Arl3 – ADP-ribosylation factor-like protein 3 in Mus musculus (entries 1 to 184 of 368)

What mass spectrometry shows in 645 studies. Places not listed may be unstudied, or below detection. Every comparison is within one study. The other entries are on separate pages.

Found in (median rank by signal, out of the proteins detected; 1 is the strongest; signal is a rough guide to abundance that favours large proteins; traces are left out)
• round spermatids — no. 78 of 6100 (2 studies, 43 to 110)
• rod photoreceptors — no. 99 of 1100 (1 study)
• neuroblastoma tumor — no. 380 of 8200 (2 studies, 360 to 410)
• testis — no. 320 of 5200 (9 studies, middle half 220 to 720)
• mini-oocytes — no. 350 of 6000 (1 study)
• neural retina — no. 360 of 6200 (2 studies, 220 to 510)
• retina — no. 280 of 3000 (16 studies, middle half 220 to 390)
• cone photoreceptors — no. 170 of 1100 (1 study)
• oocytes and preimplantation embryos — no. 270 of 2600 (1 study)
• olfactory bulb — no. 380 of 4800 (2 studies, 290 to 480)
• late 2-cell embryo — no. 450 of 5200 (2 studies, 380 to 520)
• embryonic cerebral cortex — no. 550 of 6200 (2 studies, 430 to 670)
• inhibitory forebrain neurons — no. 440 of 3800 (1 study)
• astrocytes — no. 600 of 6800 (2 studies, 200 to 1000)
• late 1-cell embryo — no. 550 of 5200 (2 studies, 490 to 600)
• hippocampal neurons — no. 650 of 7300 (2 studies, 340 to 950)
• lens fiber cells — no. 390 of 2300 (1 study)
• pancreatic epithelial cells — no. 620 of 5400 (1 study)
• Th2 cells — no. 730 of 7200 (1 study)
• midbrain — no. 630 of 5100 (1 study)
• primary neurons — no. 850 of 9200 (1 study)
• MII oocytes — no. 640 of 5200 (3 studies, 500 to 830)
• calvarial osteoblasts — no. 640 of 4800 (1 study)
• neocortex — no. 660 of 5100 (1 study)
• lens — no. 530 of 3100 (2 studies, 500 to 560)
• neural progenitor cells — no. 480 of 2400 (3 studies, 390 to 860)
• peripheral nerve — no. 570 of 2900 (1 study)
• full-grown oocytes — no. 600 of 3200 (2 studies, 380 to 810)
• cardiac outflow tract — no. 890 of 6200 (1 study)
• forebrain — no. 980 of 7600 (1 study)
• cortical neurons — no. 810 of 4900 (9 studies, middle half 650 to 1300)
• frontal cortex — no. 780 of 4200 (3 studies, 450 to 1700)
• cortical cultures — no. 620 of 2700 (2 studies, 580 to 650)
• activated splenocytes — no. 900 of 5000 (1 study)
• sciatic nerve — no. 960 of 5500 (6 studies, 480 to 1100)
• pancreas — no. 1100 of 7000 (3 studies, 1100 to 1500)
• oocytes — no. 800 of 3700 (3 studies, 750 to 1000)
• renal proximal tubule cells — no. 600 of 2000 (1 study)
• ovary — no. 1100 of 6900 (2 studies, 980 to 1200)
• pluripotent stem cells — no. 1100 of 7000 (1 study)
• retinal progenitor cells — no. 930 of 4700 (1 study)
• brainstem — no. 950 of 5000 (2 studies, 730 to 1200)
• blood plasma — no. 670 of 2400 (1 study)
• aorta — no. 870 of 4000 (4 studies, 760 to 1200)
• thymus — no. 1200 of 7800 (3 studies, 1200 to 1700)
• cortico-hippocampal neurons — no. 860 of 3800 (1 study)
• C2C12 cells — no. 1100 of 6100 (2 studies, 950 to 1200)
• muscle stem cells — no. 1100 of 5900 (2 studies, 1000 to 1200)
• IMG microglial cells — no. 1300 of 7700 (2 studies, 1200 to 1300)
• lung adenocarcinoma cells — no. 1100 of 5500 (1 study)
• MIN6 cells — no. 1100 of 5600 (2 studies, 660 to 1500)
• cortex — no. 930 of 4200 (3 studies, 370 to 1300)
• tenocytes — no. 1100 of 6200 (1 study)
• pancreatic cancer cells — no. 1200 of 7100 (1 study)
• cortical cultures (Mus musculus with Human alphaherpesvirus 1) — no. 930 of 4100 (1 study)
• cerebellum — no. 890 of 3600 (11 studies, middle half 570 to 1200)
• embryo head — no. 1300 of 7400 (1 study)
• gonadal adipose tissue — no. 1200 of 6400 (1 study)
• morula — no. 850 of 3300 (3 studies, 640 to 870)
• corpus callosum — no. 1100 of 5100 (2 studies, 970 to 1200)
• spinal cord stem cell cultures — no. 1100 of 4900 (1 study)
• pancreatic islets — no. 1200 of 5900 (5 studies, 510 to 1500)
• iKras PDAC cells — no. 1100 of 5100 (1 study)
• Neuro-2a cells — no. 1100 of 5200 (4 studies, 690 to 1600)
• striatum — no. 1100 of 5400 (8 studies, middle half 720 to 2100)
• thoracic aorta — no. 1400 of 7900 (1 study)
• cancer-associated fibroblasts — no. 1100 of 5500 (1 study)
• glomeruli — no. 1500 of 9700 (1 study)
• 4-cell embryo — no. 700 of 2000 (3 studies, 510 to 710)
• cortical GFP-negative cells — no. 1100 of 4700 (1 study)
• 2-cell embryo — no. 670 of 1800 (2 studies, 650 to 700)
• nucleus pulposus — no. 1000 of 4300 (1 study)
• cerebral cortex — no. 1100 of 4800 (14 studies, middle half 920 to 1500)
• 8-cell embryo — no. 700 of 1900 (4 studies, 600 to 790)
• spinal cord — no. 920 of 3300 (5 studies, 690 to 1000)
• skin fibroblasts — no. 1200 of 5400 (1 study)
• embryonic fibroblasts — no. 1200 of 5300 (24 studies, middle half 970 to 1700)
• hippocampus — no. 1100 of 4200 (43 studies, middle half 830 to 1300)
• brain — no. 1100 of 4400 (44 studies, middle half 800 to 1400)
• germinal vesicle oocytes — no. 1000 of 3800 (2 studies, 780 to 1300)
• cortical neurons (Mus musculus with West Nile virus) — no. 1200 of 4800 (1 study)
• subcutaneous white adipose tissue — no. 1300 of 6100 (3 studies, 1200 to 1600)
• neural stem cells — no. 1000 of 3600 (4 studies, 820 to 1300)
• head — no. 1300 of 5800 (1 study)
• hypothalamus — no. 1100 of 3900 (9 studies, middle half 750 to 1300)
• brain endothelial cells — no. 1100 of 4300 (5 studies, 960 to 1500)
• 1-cell embryo — no. 770 of 2000 (2 studies, 750 to 790)
• epididymal white adipose tissue — no. 1300 of 5500 (4 studies, 510 to 1700)
• spinal cord neural stem cells — no. 1300 of 5400 (1 study)
• nucleus accumbens — no. 750 of 1900 (3 studies, 540 to 1200)
• somites — no. 1500 of 7500 (1 study)
• LLC cells — no. 1300 of 5500 (1 study)
• embryo — no. 1300 of 5400 (2 studies, 610 to 2000)
• cochlea — no. 650 of 1300 (1 study)
• metaphase II oocytes — no. 740 of 1600 (1 study)
• hippocampal slice culture — no. 780 of 1800 (1 study)
• visceral adipose tissue — no. 1500 of 6300 (2 studies, 1300 to 1600)
• anterior presomitic mesoderm — no. 1600 of 7500 (1 study)
• AML12 cells — no. 1200 of 4100 (3 studies, 1200 to 1600)
• Th17 cells — no. 1000 of 3100 (1 study)
• lung fibroblasts — no. 1600 of 7100 (1 study)
• Hoxb8-derived macrophages — no. 1300 of 5100 (2 studies, 1100 to 1600)
• GT1-7 cells — no. 1100 of 3700 (1 study)
• cultured microglia — no. 1600 of 7000 (1 study)
• C2C12 myoblasts — no. 780 of 1700 (1 study)
• C2C12 myotubes — no. 1200 of 3700 (4 studies, 830 to 2600)
• tail tendon — no. 920 of 2300 (1 study)
• skin — no. 1400 of 5400 (2 studies, 1100 to 1700)
• dorsal root ganglion — no. 1700 of 7900 (3 studies, 1600 to 1900)
• suprachiasmatic nucleus — no. 740 of 1500 (1 study)
• stomach — no. 1700 of 7700 (3 studies, 1400 to 2000)
• 3T3-L1 adipocytes — no. 1100 of 3000 (1 study)
• CGR8 cells — no. 1500 of 6000 (1 study)
• MutuDC cells — no. 1600 of 6400 (1 study)
• B16-F10 cells — no. 1700 of 7400 (1 study)
• Hepa 1-6 cells — no. 1600 of 6100 (2 studies)
• subcutaneous adipose tissue — no. 1600 of 6200 (2 studies, 1400 to 1800)
• Purkinje cells — no. 1000 of 2600 (1 study)
• dentate gyrus granule cell layer — no. 1300 of 3700 (1 study)
• intestinal crypts — no. 1300 of 4100 (1 study)
• forepaw — no. 1200 of 3500 (1 study)
• large intestine — no. 1800 of 7300 (1 study)
• fibroblasts — no. 1700 of 6400 (2 studies, 1300 to 2100)
• thalamus — no. 2000 of 8800 (1 study)
• spinal cord macrophages — no. 1900 of 8400 (1 study)
• pericytes — no. 1500 of 5000 (1 study)
• cortical thymic epithelial cells — no. 1200 of 2900 (1 study)
• lung tumor — no. 1500 of 5000 (2 studies, 1300 to 1700)
• hepatoma cells — no. 2000 of 8600 (1 study)
• microglia — no. 1700 of 6100 (8 studies, middle half 1600 to 1900)
• B16 cells — no. 1600 of 5600 (1 study)
• diaphragm — no. 1700 of 6100 (1 study)
• BV-2 cells — no. 1700 of 6000 (5 studies, 1300 to 2800)
• pancreatic cancer organoids — no. 1600 of 5100 (1 study)
• hippocampal CA pyramidal cell layer — no. 1400 of 3800 (1 study)
• kidney — no. 1600 of 5100 (22 studies, middle half 1300 to 2100)
• cultured hippocampal neurons — no. 1500 of 4400 (1 study)
• bEnd.3 cells — no. 1700 of 5300 (2 studies, 1100 to 2200)
• tibialis anterior muscle — no. 1200 of 3000 (1 study)
• Pfa1 cells — no. 1500 of 4100 (1 study)
• MPC3 cells — no. 1200 of 2500 (1 study)
• blastocyst — no. 1500 of 4400 (3 studies, 1400 to 2100)
• dentate gyrus — no. 1600 of 4700 (1 study)
• LM3 cells — no. 1800 of 5800 (1 study)
• primary myoblasts — no. 1700 of 5000 (2 studies, 1000 to 2300)
• muscle — no. 1400 of 3500 (2 studies)
• adipose tissue — no. 1900 of 6500 (1 study)
• CD4+ T cells — no. 1800 of 6100 (5 studies, 1700 to 4700)
• posterior presomitic mesoderm — no. 2000 of 7400 (1 study)
• CLU177 cells — no. 1500 of 4100 (1 study)
• peritoneal macrophages — no. 2000 of 6800 (1 study)
• soleus muscle — no. 1600 of 4500 (6 studies, 1100 to 1900)
• kidney glomerulus — no. 2300 of 8800 (1 study)
• BMA3.1A7 cells — no. 1800 of 5500 (1 study)
• motor cortex — no. 1100 of 2100 (1 study)
• CD8+ T cells — no. 2000 of 6600 (13 studies, middle half 1700 to 2700)
• prostate — no. 1400 of 3100 (2 studies, 1100 to 1700)
• alveolar type 2 cells — no. 1500 of 3700 (1 study)
• spermatocytes — no. 2100 of 7000 (1 study)
• ML-1 cells — no. 2100 of 7000 (1 study)
• aortic root — no. 1200 of 2400 (1 study)
• Hoxb8 progenitor cells — no. 1700 of 4800 (1 study)
• spleen T cells — no. 1500 of 3300 (1 study)
• brown adipose tissue — no. 1800 of 5000 (8 studies, middle half 1600 to 2100)
• circle of Willis — no. 1600 of 4000 (1 study)
• right atrium — no. 1900 of 5500 (2 studies, 1200 to 2600)
• kidney tubules — no. 2100 of 6600 (1 study)
• activated T cells — no. 1200 of 2300 (1 study)
• embryonic stem cells — no. 1800 of 5000 (24 studies, middle half 1400 to 2300)
• cortical projection neurons — no. 980 of 1400 (1 study)
• ventral tegmental area — no. 1500 of 3200 (1 study)
• γδT17 cells — no. 2000 of 6100 (1 study)
• cardiac endothelial cells — no. 1200 of 2100 (1 study)
• rectus femoris muscle — no. 1400 of 2700 (1 study)
• small cell lung cancer cells — no. 2000 of 5700 (1 study)
• RAW264.7 cells — no. 1800 of 4900 (5 studies, 440 to 2400)
• glomerulus — no. 1700 of 4200 (5 studies, 1500 to 2000)
• blood myeloid cells — no. 2100 of 6000 (1 study)
• cortical astrocytes — no. 1700 of 3900 (2 studies, 730 to 2600)
• immortalized bone marrow-derived macrophages — no. 1700 of 3900 (4 studies, 1200 to 2400)
• NIH-3T3 cells — no. 1900 of 5300 (6 studies, 1100 to 3600)
• gonadal white adipocytes — no. 2400 of 7600 (1 study)
• cytotoxic T cells — no. 2200 of 6600 (5 studies, 2000 to 2500)
• mammary tumor cells — no. 1400 of 2800 (2 studies, 1000 to 1800)